# EHI_168340 – Coactosin in Entamoeba histolytica [C4M4P4]

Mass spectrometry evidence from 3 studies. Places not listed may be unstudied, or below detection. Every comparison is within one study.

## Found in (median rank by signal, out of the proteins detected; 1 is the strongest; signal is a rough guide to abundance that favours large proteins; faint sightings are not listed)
* cultured cells	no. 39 of 1800 (1 study)
* 3D intestinal model (Homo sapiens with Entamoeba histolytica)	no. 170 of 1200 (1 study)

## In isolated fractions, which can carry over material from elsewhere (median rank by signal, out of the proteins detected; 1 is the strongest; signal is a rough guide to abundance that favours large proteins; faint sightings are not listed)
* cultured cells, nucleus	no. 47 of 730 (1 study)

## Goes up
* Entamoeba histolytica infection vs uninfected — 3D intestinal tissue model of human colon — quantified only in infected (n=3)